== Acetylornithine/succinyldiaminopimelate aminotransferase (argD) in Klebsiella pneumoniae ==

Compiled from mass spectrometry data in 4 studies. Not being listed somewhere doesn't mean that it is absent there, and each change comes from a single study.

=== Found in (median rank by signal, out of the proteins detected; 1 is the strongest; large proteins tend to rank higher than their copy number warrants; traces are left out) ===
- cultured cells — rank 400 of 1900 (4 studies, 100 to 600)

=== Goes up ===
- PaDBS1R1-resistant Klebsiella pneumoniae grown in LB medium vs PaDBS1R1-sensitive Klebsiella pneumoniae grown in LB medium; resistant vs sensitive strain, both grown with 5.8 µmol/L PaDBS1R1: 4.3-fold (n=3)

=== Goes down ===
- PaDBS1R1-sensitive Klebsiella pneumoniae grown in LB medium; PaDBS1R1 (5.8 µmol/L) vs untreated, in sensitive strain: 2.3-fold (n=3)